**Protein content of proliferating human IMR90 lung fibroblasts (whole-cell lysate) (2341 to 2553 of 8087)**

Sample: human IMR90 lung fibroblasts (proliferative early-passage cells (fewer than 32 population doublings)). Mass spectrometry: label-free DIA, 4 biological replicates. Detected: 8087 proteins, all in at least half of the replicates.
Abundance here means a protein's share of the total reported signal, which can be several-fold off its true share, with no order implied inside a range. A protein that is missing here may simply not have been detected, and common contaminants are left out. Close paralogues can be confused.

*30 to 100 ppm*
  ABCC1 [P33527]
  ABCF3 [Q9NUQ8]
  ACOT13 [Q9NPJ3]
  ADI1 [Q9BV57]
  AGFG1 [P52594]
  AKAP9 [Q99996]
  ALDH2 [P05091]
  ALG8 [Q9BVK2]
  ANKRD50 [Q9ULJ7]
  ANLN [Q9NQW6]
  ANTXR2 [P58335]
  APOBEC3C [Q9NRW3]
  APPL2 [Q8NEU8]
  ARFIP1 [P53367]
  ARHGEF1 [Q92888]
  ARL2 [P36404]
  ATP1B1 [P05026]
  B4GALT5 [O43286]
  BOP1 [Q14137]
  BPHL [Q86WA6]
  BRAF [P15056]
  C8orf33 [Q9H7E9]
  CALHM5 [Q8N5C1]
  CCNH [P51946]
  CDH6 [P55285]
  CDK12 [Q9NYV4]
  CDK5RAP3 [Q96JB5]
  CEMIP2 [Q9UHN6]
  CEP83 [Q9Y592]
  CHMP3 [Q9Y3E7]
  CHP1 [Q99653]
  CKS2 [P33552]
  CLCC1 [Q96S66]
  CMIP [Q8IY22]
  CNPY3 [Q9BT09]
  COL5A1 [P20908]
  CTDP1 [Q9Y5B0]
  CTR9 [Q6PD62]
  CTTNBP2NL [Q9P2B4]
  CYTH2 [Q99418]
  DCTD [P32321]
  DDX18 [Q9NVP1]
  DDX50 [Q9BQ39]
  DFFA [O00273]
  DIS3 [Q9Y2L1]
  DNAJC7 [Q99615]
  DUSP3 [P51452]
  DYNLRB1 [Q9NP97]
  EIF2B5 [Q13144]
  ELMO2 [Q96JJ3]
  ELOVL1 [Q9BW60]
  EMC8 [O43402]
  EPM2AIP1 [Q7L775]
  EPS15 [P42566]
  ERC1 [X6RLX0]
  FAF2 [Q96CS3]
  FAS [P25445]
  FKBP11 [Q9NYL4]
  FRMD4A [Q9P2Q2]
  GALNS [P34059]
  GALNT12 [Q8IXK2]
  GALNT5 [Q7Z7M9]
  GAS6 [Q14393]
  GATD3 [P0DPI2]
  GCLM [P48507]
  GDAP2 [Q9NXN4]
  GIGYF2 [Q6Y7W6]
  GNAI3 [P08754]
  GOLIM4 [O00461]
  GPRC5A [Q8NFJ5]
  GRWD1 [Q9BQ67]
  GSTT2B [P0CG30]
  GTF2B [Q00403]
  GXYLT1 [Q4G148]
  H1-10 [Q92522]
  H6PD [O95479]
  HECTD4 [A0A804HJX8]
  HECW2 [Q9P2P5]
  HEXA [P06865]
  HMOX2 [P30519]
  HNRNPLL [Q8WVV9]
  HOOK3 [Q86VS8]
  HSDL1 [Q3SXM5]
  HSDL2 [Q6YN16]
  HSPBP1 [Q9NZL4]
  ICMT [O60725]
  IL6ST [P40189]
  ISOC1 [Q96CN7]
  IVD [P26440]
  KIFBP [Q96EK5]
  LARP4 [Q71RC2]
  LARS2 [Q15031]
  LEMD2 [Q8NC56]
  LLGL1 [Q15334]
  LPIN1 [Q14693]
  LRRC40 [Q9H9A6]
  LSM7 [Q9UK45]
  MAGED1 [Q9Y5V3]
  MAPRE2 [Q15555]
  MAPRE3 [Q9UPY8]
  MICAL1 [Q8TDZ2]
  MMS19 [Q96T76]
  MOV10 [Q9HCE1]
  MRPL1 [Q9BYD6]
  MRPL21 [Q7Z2W9]
  MRPL23 [Q16540]
  MRPL38 [Q96DV4]
  MRPL39 [Q9NYK5]
  NAA25 [Q14CX7]
  NDUFB4 [O95168]
  NDUFS5 [O43920]
  NDUFV3 [P56181]
  NEK6 [Q9HC98]
  NIF3L1 [Q9GZT8]
  NIPBL [Q6KC79]
  NIPSNAP2 [O75323]
  NMD3 [Q96D46]
  NNMT [P40261]
  NOC2L [Q9Y3T9]
  NOL8 [Q76FK4]
  NR2F1 [P10589]
  NUP133 [Q8WUM0]
  OSBPL8 [Q9BZF1]
  OSBPL9 [Q96SU4]
  OXA1L [Q15070]
  PCOLCE [Q15113]
  PDE5A [O76074]
  PDIA5 [Q14554]
  PELO [Q9BRX2]
  PFDN4 [Q9NQP4]
  PIGS [Q96S52]
  PLAA [Q9Y263]
  POLR1A [O95602]
  POLR2C [P19387]
  POLR2H [P52434]
  POP1 [Q99575]
  PPAT [Q06203]
  PPP2R2A [P63151]
  PPP3R1 [P63098]
  PPP6R3 [H7BXH2]
  PRPF4 [O43172]
  PSPH [P78330]
  PTDSS1 [P48651]
  PTPN23 [Q9H3S7]
  PTRH2 [Q9Y3E5]
  PUM1 [Q14671]
  PUM3 [Q15397]
  PXDN [Q92626]
  PYCR2 [Q96C36]
  QDPR [P09417]
  RAB3GAP1 [Q15042]
  RAB8B [Q92930]
  RABL6 [Q3YEC7]
  RASA1 [P20936]
  RBM28 [Q9NW13]
  REXO4 [Q9GZR2]
  RFC4 [P35249]
  RMDN3 [Q96TC7]
  RPL7L1 [Q6DKI1]
  RRP12 [Q5JTH9]
  SERINC1 [Q9NRX5]
  SETD3 [Q86TU7]
  SH3KBP1 [Q96B97]
  SHOC2 [Q9UQ13]
  SIRPA [P78324]
  SLC25A22 [E9PJH7]
  SLC30A7 [Q8NEW0]
  SLC39A7 [Q92504]
  SLK [Q9H2G2]
  SMARCA4 [A0A2R8Y4P4]
  SMARCA5 [O60264]
  SMARCC2 [Q8TAQ2]
  SMTN [P53814]
  SPART [Q8N0X7]
  SPCS1 [A0A5F9YFS9]
  SRPK2 [P78362]
  SRRM1 [Q8IYB3]
  STAT6 [P42226]
  STK24 [Q9Y6E0]
  SUN2 [Q9UH99]
  TBC1D2 [Q9BYX2]
  TBL3 [Q12788]
  TEAD3 [Q99594]
  TELO2 [Q9Y4R8]
  THUMPD1 [Q9NXG2]
  TIMM44 [O43615]
  TK1 [P04183]
  TMEM165 [Q9HC07]
  TMEM200A [Q86VY9]
  TMX2 [Q9Y320]
  TPMT [P51580]
  TRIOBP [Q9H2D6]
  TRIR [Q9BQ61]
  TSPAN4 [O14817]
  TSR1 [Q2NL82]
  TUBGCP2 [Q9BSJ2]
  TUFT1 [Q9NNX1]
  UAP1L1 [Q3KQV9]
  UBASH3B [Q8TF42]
  UBE4B [O95155]
  UBQLN2 [Q9UHD9]
  UFC1 [Q9Y3C8]
  USP15 [Q9Y4E8]
  VAMP3 [Q15836]
  VAPB [O95292]
  VRK1 [Q99986]
  VWA8 [A3KMH1]
  WBP11 [Q9Y2W2]
  XPO6 [Q96QU8]
  XRN1 [Q8IZH2]
  YIF1A [O95070]
  YTHDF3 [Q7Z739]
  YY1 [P25490]